Mus musculus Pol Retrovirus-related Pol polyprotein

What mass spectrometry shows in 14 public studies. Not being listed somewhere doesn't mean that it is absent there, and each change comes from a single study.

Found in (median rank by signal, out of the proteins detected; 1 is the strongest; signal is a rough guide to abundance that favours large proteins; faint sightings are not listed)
- BV-2 cells; #1900 of 6100 (2 studies, 1400 to 2400)
- colon (Mus musculus with Citrobacter rodentium); #2700 of 4700 (1 study)
- cortical GFP-negative cells; #3000 of 4700 (1 study)
- Ba/F3 cells; #3400 of 5700 (1 study)
- E0771 cells; #3600 of 6000 (1 study)

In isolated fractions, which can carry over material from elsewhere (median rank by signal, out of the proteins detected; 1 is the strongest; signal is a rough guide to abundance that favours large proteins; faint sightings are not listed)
- RAW264.7 cells, exosomes; #21 of 790 (1 study)
- RAW264.7 cells, extracellular vesicles; #160 of 930 (1 study)

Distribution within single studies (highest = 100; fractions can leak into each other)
- fractions of 4T1 cells: small extracellular vesicles 100, large extracellular vesicles 42, motile vesicles 22, blebbisomes 6, down to 2800 g pellet 5

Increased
- primary CD4+ T cells from mice transduced with an empty vector | CD3/CD28 activation for 24 h vs non-stimulated, empty vector | 1.8x (n=4)
- primary CD4+ T cells from mice transduced with an empty vector | CD3/CD28 activation for 48 h vs non-stimulated, empty vector | 2.1x (n=4)
- immortalized adult-derived mouse microglial (IMG) cells | Kdm5b knockout pool vs wild type | 1.7x (n=3)
- mouse MBEC4 brain microvascular endothelial cells | low arginine vs normal arginine medium, both with DMSO | 1.8x (n=3)

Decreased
- RAW264.7-Dox-Cas9 mouse macrophage cells with Cas9 induced by doxycycline | LPS vs untreated, in ROSA control knockout cells | 2x (n=3)

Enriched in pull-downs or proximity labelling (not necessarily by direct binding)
- nucleic acid affinity pull-downs from lysates of mouse RAW 264.7 macrophages | RNA:ISD hybrid vs single-stranded ISD DNA | 3.9x (n=4)

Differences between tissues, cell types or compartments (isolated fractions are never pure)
- extracellular vesicles from mouse 4T1 breast cancer cells | MoVes vs small EVs | 3.9x lower (n=3)
- extracellular vesicles from mouse 4T1 breast cancer cells | MoVes vs large EVs | 2x lower (n=3)